PFKM – ATP-dependent 6-phosphofructokinase, Cavia porcellus

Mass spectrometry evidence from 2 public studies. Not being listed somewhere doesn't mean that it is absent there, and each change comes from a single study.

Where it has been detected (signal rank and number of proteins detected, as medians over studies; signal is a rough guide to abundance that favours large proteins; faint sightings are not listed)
- retina; rank 140 of 6600 (1 study)
- choroid; rank 520 of 6700 (1 study)
- cochlea; rank 260 of 1300 (1 study)
- sclera; rank 630 of 6100 (1 study)